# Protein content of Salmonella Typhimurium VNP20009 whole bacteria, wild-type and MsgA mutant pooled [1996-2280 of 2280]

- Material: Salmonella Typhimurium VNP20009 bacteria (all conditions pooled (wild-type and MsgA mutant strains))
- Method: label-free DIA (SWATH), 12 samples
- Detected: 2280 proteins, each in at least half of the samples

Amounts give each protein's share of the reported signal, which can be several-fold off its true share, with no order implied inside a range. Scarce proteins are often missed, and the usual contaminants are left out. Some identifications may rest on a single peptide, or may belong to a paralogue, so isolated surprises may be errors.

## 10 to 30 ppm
gene,accession,name
aat,P67613,Leucyl/phenylalanyl-tRNA--protein transferase
aer,Q8ZLX8,Aerotaxis sensor receptor
ais,Q8ZNF4,Lipopolysaccharide core heptose(II)-phosphate phosphatase
allA,Q8ZR87,Ureidoglycolate lyase
amiB,P26366,N-acetylmuramoyl-L-alanine amidase AmiB
argA,Q8ZMB8,Amino-acid acetyltransferase
argC,Q8ZKL8,N-acetyl-gamma-glutamyl-phosphate reductase
argP,P58509,HTH-type transcriptional regulator ArgP
arnD,O52326,Probable 4-deoxy-4-formamido-L-arabinose-phosphoundecaprenol deformylase ArnD
aroM,Q8ZRE8,"Protein of aro operon, regulated by aroR"
asrC,P0A1Y2,Anaerobic sulfite reductase subunit C
astB,Q8ZPU9,N-succinylarginine dihydrolase
barA,H9L438,histidine kinase
btsR,Q8ZNN2,Transcriptional regulatory protein BtsR
cadB,Q8ZN34,Cadaverine/lysine antiporter
ccdA,Q93GR6,Toxin addiction system: antidote
ccmH,Q8ZL00,Cytochrome c-type biogenesis protein
cdaR,Q8ZRP6,Inner membrane protein
chbG,Q8ZPU1,Chitooligosaccharide deacetylase
citC,Q8ZR10,[Citrate [pro-3S]-lyase] ligase
citG2,Q8ZR14,Probable 2-(5''-triphosphoribosyl)-3'-dephosphocoenzyme-A synthase 2
clsA,P63798,Cardiolipin synthase A
cobD,P97084,Threonine-phosphate decarboxylase
cysM,P29848,Cysteine synthase B
cysP,P41031,Thiosulfate-binding protein
cysZ,P12673,Sulfate transporter CysZ
degS,Q7CPN3,Serine endoprotease DegS
dppD,Q8ZLB1,ABC-type dipeptide transporter
dppF,Q8ZLB2,Dipeptide transport protein
dsbE1,Q8XFK6,Thiol:disulfide interchange protein DsbE
dsbL,Q8ZLZ0,Thiol:disulfide interchange protein DsbL
endA,Q8ZM53,DNA-specific endonuclease I
eptB,P43666,Kdo(2)-lipid A phosphoethanolamine 7''-transferase
eutA,Q9ZFV2,Ethanolamine ammonia-lyase reactivase EutA
eutP,P0A208,Probable acetate kinase EutP
eutT,Q9ZFV4,Corrinoid adenosyltransferase EutT
fadH,Q8ZLX6,"2,4-dieonyl-coa reductase"
fadJ,Q8ZNA7,Fatty acid oxidation complex subunit alpha
fdhF,Q8ZKE7,Formate dehydrogenase
fdnG,Q8ZPE5,Molybdopterin oxidoreductases
fdoH,Q8ZKS9,Formate dehydrogenase iron-sulfur subunit
fimC,P37923,Chaperone protein FimC
finP,Q93GP2,Transglycosylase
fliF,P15928,Flagellar M-ring protein
fliT,P0A1N2,Flagellar protein FliT
flk,Q7CQ37,Flagellar regulator flk
fucR,Q7CPW2,L-fucose operon activator
gcvA,Q7CPV9,Glycine cleavage system transcriptional activator
ggt,Q8ZLF7,Glutathione hydrolase proenzyme
gltS,Q8ZL37,Sodium/glutamate symporter
hfq,P0A1R0,RNA-binding protein Hfq
hilA,P43015,Transcriptional regulator HilA
hpaE,Q8ZQ48,4-hydroxyphenylacetate catabolism protein
hscC,Q8ZQY6,"Heatshock protein, homolog of hsp70 in Hsc66 subfamily"
hutC,Q8ZQR0,Histidine utilization repressor
hutG,Q8ZQR1,Formimidoylglutamase
ilvY,P0A2Q2,HTH-type transcriptional activator IlvY
iraM,Q9F0N8,Anti-adapter protein IraM
ispE,P30753,4-diphosphocytidyl-2-C-methyl-D-erythritol kinase
kdpE,Q8ZQW5,Response regulator in two-component regulatory system with KdpD
kduD,Q8ZM99,2-dehydro-3-deoxy-D-gluconate 5-dehydrogenase
lptM,P0A1T6,LPS-assembly lipoprotein LptM
lpxK,Q8ZQC2,Tetraacyldisaccharide 4'-kinase
lpxO,H9L4A3,Dioxygenase for synthesis of lipid
lsrG,Q8ZKP9,"(4S)-4-hydroxy-5-phosphonooxypentane-2,3-dione isomerase"
mdtK,Q8ZPP2,Multidrug resistance protein MdtK
mepA,Q8ZNB0,Penicillin-insensitive murein endopeptidase
metAS,P37413,Homoserine O-succinyltransferase
metF,P11003,"5,10-methylenetetrahydrofolate reductase"
miaE,Q08015,tRNA 2-(methylsulfanyl)-N(6)-isopentenyladenosine(37) hydroxylase
mltB,Q7CPY6,Membrane-bound lytic murein transglycosylase B
modF,Q8ZQR9,"ABC superfamily (Atp_bind), molybdenum transporter"
motB,P55892,Motility protein B
mrdA,Q8ZR00,"Peptidoglycan D,D-transpeptidase MrdA"
msrP,P67347,Protein-methionine-sulfoxide reductase catalytic subunit MsrP
murJ,P37169,Probable lipid II flippase MurJ
mutM,O54326,Formamidopyrimidine-DNA glycosylase
nadD,Q8ZQZ8,Nicotinate-nucleotide adenylyltransferase
napC,Q8ZNH9,Cytochrome c-type protein
narV,Q8ZPD8,nitrate reductase (quinone)
nei,P0CL05,Endonuclease 8
nhaP2,P65524,K(+)/H(+) antiporter NhaP2
nhoA,Q00267,Arylamine N-acetyltransferase / N-hydroxyarylamine O-acetyltransferase
nlpC,Q8ZPS7,Lipoprotein
nudI,Q8ZNF5,Nucleoside triphosphatase NudI
ogt,P0A2U0,Methylated-DNA--protein-cysteine methyltransferase
orf245,H9L4C4,Cytoplasmic protein
osmX,Q8ZPK2,Osmoprotectant-binding protein OsmX
pabC,Q7CQR1,Aminodeoxychorismate lyase
pduO,Q8ZNR5,Corrinoid adenosyltransferase PduO
pduQ,Q9XDN0,1-propanol dehydrogenase PduQ
pduS,Q9XDM9,Cobalamin reductase PduS
pduU,P0A1D1,Bacterial microcompartment shell protein PduU
phsB,P0A1I1,Thiosulfate reductase electron transfer subunit PhsB
pipD,Q8ZQ55,Dipeptidase
plsY,P67161,Glycerol-3-phosphate acyltransferase
priA,Q8ZKN8,Replication restart protein PriA
proY,P37460,Proline-specific permease ProY
prpD,P74840,2-methylcitrate dehydratase
ptpS,Q7CPW5,"6-carboxy-5,6,7,8-tetrahydropterin synthase"
ptrB,Q8ZNW9,Protease II
ptsA,Q8ZKM7,General PTS family enzyme I
purT,Q8ZNW5,Formate-dependent phosphoribosylglycinamide formyltransferase
qseB,P66795,Transcriptional regulatory protein QseB
recF,P24900,DNA replication and repair protein RecF
rhmA,Q8ZNG0,2-keto-3-deoxy-L-rhamnonate aldolase
rluE,Q8ZPZ1,Ribosomal large subunit pseudouridine synthase E
rmuC,P0A2B7,DNA recombination protein RmuC
rnm,O54453,5'-3' exoribonuclease Rnm
rppH,P65554,RNA pyrophosphohydrolase
rsmJ,Q9X6G2,Ribosomal RNA small subunit methyltransferase J
ruvC,P66762,Crossover junction endodeoxyribonuclease RuvC
sapD,P36636,Peptide transport system ATP-binding protein SapD
sbcC,Q8ZRE3,Nuclease SbcCD subunit C
sbmA,Q8ZRF5,ABC superfamily transporter
sctN1,P0A1B9,SPI-1 type 3 secretion system ATPase
sicP,P0CL16,Chaperone protein SicP
sitB,H9L493,Fur regulated Salmonella iron transporter
speC,Q8ZM37,ornithine decarboxylase
srfA,Q8ZPD1,SsrAB activated protein
STM0080,Q7CR89,Outer membrane lipoprotein
STM0360,Q8ZRG3,Cytochrome BD2 subunit I
STM0567,Q8ZR54,ATPase involved in DNA repair
STM0867,Q8ZQK7,Hydrolase
STM1015,H9L463,Replicative helicase loader DnaC
STM1023,Q8ZQA3,Gifsy-2 prophage protein
STM1055,H9L447,Gifsy-2 prophage protein
STM1254,Q7CQQ5,Outer membrane lipoprotein
STM1260,Q7CQQ1,Inner membrane protein
STM1263,Q8ZPY0,Periplasmic protein
STM1267,Q8ZPX7,Cytoplasmic protein
STM1368,Q8ZPQ6,Na+-dicarboxylate symporter
STM1534,Q7CQJ3,Hydrogenase
STM1542,Q8ZPG7,Zinc-binding dehydrogenase
STM1547,Q8ZPG2,MarR-family transcriptional regulator
STM1561,Q8ZPE9,Outer membrane or secreted lipoprotein
STM1623,Q8ZPB2,Carboxylic ester hydrolase
STM1672,Q8ZP75,Cytoplasmic protein
STM1674,Q8ZP73,AraC family bacterial regulatory helix-turn-helix protein
STM2177,Q7CQ84,Flutathione S-transferase
STM2208,Q8ZNK4,Inner membrane protein
STM2281,Q8ZNG8,LysR family transcriptional regulator
STM2361,Q8ZNC3,Regulatory protein
STM2475,Q7CQ26,Cytoplasmic protein
STM2486,Q8ZN73,Inner membrane protein
STM2570,Q8ZN26,PTS system N-acetylmuramic acid-specific EIIBC component
STM2614,Q8ZMY7,Gifsy-1 prophage protein
STM2786,Q9FA46,Tricarboxylic transport protein
STM2797,Q8ZML8,ArsR family regulatory protein
STM2905,Q7CPW9,Acetyltransferase
STM2942,Q8ZME8,Transposase
STM2959,Q8ZME0,Glycerate kinase 2
STM3131,Q8ZM26,Cytoplasmic protein
STM3134,Q7CPT3,Permease
STM3138,Q8ZM22,Methyl-accepting chemotaxis protein
STM3350,Q8ZLQ0,2-(5''-triphosphoribosyl)-3'-dephosphocoenzyme-A synthase
STM3602,Q8ZLC9,GntR family regulatory protein
STM3604,Q8ZLC7,Inner membrane protein
STM3650,Q8ZL99,Periplasmic or exported protein
STM3696,Q8ZL59,Transcriptional regulator
STM3771,Q7CPG3,Phosphotransferase system enzyme IIB
STM3784,Q8ZL18,Phosphotransferase system mannitol/fructose-specific IIA domain containing protein
STM3791,Q8ZL16,Cytoplasmic protein
STM3794,Q7CPF4,DeoR family regulatory protein
STM3820,Q7CPE9,Cytochrome c peroxidase
STM3846,Q8ZKY2,RNA-directed DNA polymerase
STM4033,Q8ZKT1,MerR family bacterial regulatory protein
STM4259,Q8ZKG7,ABC exporter outer membrane component-like protein
STM4270,Q8ZKG0,LysR family transcriptional regulator
STM4317,Q8ZKC7,CopG family helix-turn-helix protein
STM4447,Q8ZK42,Periplasmic protein
sufA,Q8ZPQ5,HesB-like domain protein
topB,P40687,DNA topoisomerase 3
torR,Q8ZKZ5,TorCAD operon transcriptional regulatory protein TorR
ttrR,Q7CQM8,Tetrathionate response regulatory protein TtrR
tusC,Q8ZLL8,Protein TusC
tusD,Q8ZLL7,Sulfurtransferase TusD
ubiX,P0A245,Flavin prenyltransferase UbiX
vapC,Q93GL6,tRNA(fMet)-specific endonuclease VapC
wecD,Q9L6R1,dTDP-fucosamine acetyltransferase
xerD,P0A2P6,Tyrosine recombinase XerD
yacC,Q7CR72,Periplasmic protein
yafE,Q8ZRM3,Methyltransferase in menaquinone/biotin biosynthesis
ybaL,Q8ZR99,CPA2 family transport protein
ybdR,Q8ZR17,Dehydrogenase
ybfE,Q7CQY2,"LexA regulated, putative SOS response"
ybgS,P64437,Uncharacterized protein YbgS
yccS,Q8ZQ66,Efflux (PET) family transporter
ycgQ,Q8ZP18,Resistance protein MccF
ychM,Q8ZP31,C4-dicarboxylic acid transporter DauA
yciA,P0A1A1,Acyl-CoA thioester hydrolase YciA
yciZ,P0C5Y6,UPF0509 protein YciZ
ycjG,Q8ZP66,Dipeptide epimerase
ydbL,Q8ZP93,Periplasmic protein
ydcN,Q8ZPC6,Oxidoreductase
ydcY,Q8ZPD2,Cytoplasmic protein
ydiV,Q8ZPS6,Anti-FlhC(2)FlhD(4) factor YdiV
ydiY,Q8ZPT4,Salt-induced outer membrane protein
ydjN,Q8ZPT9,Kinase-like protein
yebG,Q8ZNW6,"DNA damage-inducible gene in SOS regulon, dependent on cyclic AMP and H-NS"
yedJ,Q8ZNS9,Hydrolase
yegW,Q7CQ95,GntR family regulatory protein
yejA,Q8ZNK0,ABC transporter periplasmic binding protein
yejE,Q8ZNJ9,"ABC-type dipeptide/oligopeptide/nickel transport systems, permease component"
yfbR,Q8ZNE0,5'-deoxynucleotidase YfbR
yfbV,Q8ZND7,UPF0208 membrane protein YfbV
yfcG,Q8ZNC9,Glutathione S-transferase
yfcJ,Q8ZNB8,Uncharacterized MFS-type transporter YfcJ
yfeR,Q8ZN92,Uncharacterized HTH-type transcriptional regulator YfeR
yfjD,Q7CPZ5,Membrane protein
ygaC,Q8ZML5,Cytoplasmic protein
ygaD,Q8ZMK4,Nicotinamide-nucleotide amidohydrolase PncC
ygaF,Q8ZMM3,L-2-hydroxyglutarate dehydrogenase
ygjQ,Q8ZLX4,Integral membrane protein
yhbW,Q8ZLT8,Luciferase-like monooxygenase
yhjK,Q8ZLB9,Anti-FlhC(2)FlhD(4) factor YdiV
yibP,Q8ZL55,Membrane protein
yicN,Q8ZL17,Inner membrane protein
yjbB,P40730,Putative inorganic phosphate export protein YjbB
yjcO,Q8ZKE8,TPR repeat protein
yjeP,Q8ZKB2,Periplasmic binding protein
yjjA,Q7CP69,Outer membrane protein
yjjG,Q8ZJW3,Haloacid dehalogenase-like hydrolase
yneI,Q8ZPI3,Succinate-semialdehyde dehydrogenase
yniB,Q7CQN9,Regulator
yodD,Q7CQB3,Cytoplasmic protein
yqcC,Q8ZMD4,Cytoplasmic protein
yqiB,Q8ZLZ5,Cytoplasmic protein
yqjE,Q7CPR2,Inner membrane protein
yrbE,Q7CPP1,Intermembrane phospholipid transport system permease protein MlaE
ytfG,Q8ZK74,Reductase
znuC,Q8ZNV7,Zinc import ATP-binding protein ZnuC
zraP,Q9L9I0,Signaling pathway modulator ZraP
zraS,P37461,Sensor histidine kinase ZraS
zur,Q8ZKH6,Zinc uptake regulation protein

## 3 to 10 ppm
gene,protein id,protein
ampG,Q8ZRC2,Anhydromuropeptide permease
clcA,Q8ZRP8,H(+)/Cl(-) exchange transporter ClcA
cpxP,Q8ZKR5,Periplasmic protein CpxP
creB,Q8ZJU6,Response regulator in two-component regulatory system with CreC
dam,P0DMP3,DNA adenine methylase
fliH,P15934,Flagellar assembly protein FliH
ftsB,P64162,Cell division protein FtsB
fucU,Q8ZMC4,L-fucose mutarotase
galS,P41030,HTH-type transcriptional regulator GalS
hdeB,Q7CQI8,Acid stress chaperone HdeB
hiuH,Q8ZQ52,5-hydroxyisourate hydrolase
hycF,Q7CPY2,Hydrogenase 3
idi,Q8ZM82,Isopentenyl-diphosphate Delta-isomerase
kefG,P65510,Glutathione-regulated potassium-efflux system ancillary protein KefG
lpxH,Q8ZR69,"UDP-2,3-diacylglucosamine hydrolase"
nrdE,Q08698,Ribonucleoside-diphosphate reductase 2 subunit alpha
nrdG,Q9L645,Anaerobic ribonucleoside-triphosphate reductase-activating protein
nuoN,Q8ZNE4,NADH-quinone oxidoreductase subunit N
pduW,P74879,Propionate kinase PduW
pgtA,P06184,Phosphoglycerate transport system transcriptional regulatory protein PgtA
PSLT043,Q93GR1,Phosphoribulokinase / uridine kinase family
recC,Q8ZMB4,RecBCD enzyme subunit RecC
slrP,Q8ZQQ2,E3 ubiquitin-protein ligase SlrP
STM0356,Q8ZRG4,Inner membrane protein
STM1188,Q8ZQ15,Inner membrane lipoprotein
STM1481,Q7CQK2,Membrane transport protein
STM1539,Q8ZPG9,hydrogenase (acceptor)
STM1619,Q8ZPB6,Aminoglycoside N(6')-acetyltransferase type 1
STM1934,Q8ZNU5,Outer membrane lipoprotein
STM2345,Q8ZND1,Transcriptional regulator
STM3362,Q7CPN0,Periplasmic protein
STM4464,Q8ZK36,Arginine repressor
tonB,P25945,Protein TonB
ttrB,Q7CQM9,Tetrathionate reductase subunit B
xylB,Q8ZL91,Xylulose kinase
yacG,P67481,DNA gyrase inhibitor YacG
ybaM,Q7CR14,Inner membrane protein
ydhA,Q8ZPN0,Outer membrane lipoprotein
yegS,Q8ZNP1,Probable lipid kinase YegS
yfhH,Q8ZN24,ABC superfamily transport protein
ygaE,Q7CPZ1,GntR family transcriptional repressor
ygbI,Q8ZMG3,"Regulatory protein, deoR family"
yhbU,Q7CPQ2,Ubiquinone biosynthesis protein UbiU
yhfG,P37771,Uncharacterized protein YhfG
yidE,Q8ZL04,Putative transport protein YidE
yjcE,Q8ZKG1,CPA1 family Na:H transport protein
yneG,Q8ZPI1,Cytoplasmic protein
yrfG,Q8ZLJ6,Hydrolase

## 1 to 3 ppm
gene,protein id,name
fliO,P0A1L1,Flagellar protein FliO
STM2506,Q8ZN64,Inner membrane protein